ZEAMMB73_Zm00001d049694 (Ribosome-recycling factor chloroplastic) in Zea mays

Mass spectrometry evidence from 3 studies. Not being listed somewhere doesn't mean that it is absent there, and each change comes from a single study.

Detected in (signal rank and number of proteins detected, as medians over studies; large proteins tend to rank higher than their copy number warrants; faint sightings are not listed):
- leaf (Zea mays with Bipolaris maydis)	rank 69 of 680 (1 study)
- leaf	rank 290 of 1700 (1 study)

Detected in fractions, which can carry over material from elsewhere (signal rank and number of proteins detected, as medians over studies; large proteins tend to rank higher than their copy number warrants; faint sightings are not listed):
- leaf, depleted of abundant proteins	rank 83 of 2100 (1 study)

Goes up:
- water stress vs well-watered, in leaves of drought-sensitive popcorn inbred line L61 (Zea mays var. everta): quantified only in sensitive stressed (n=3)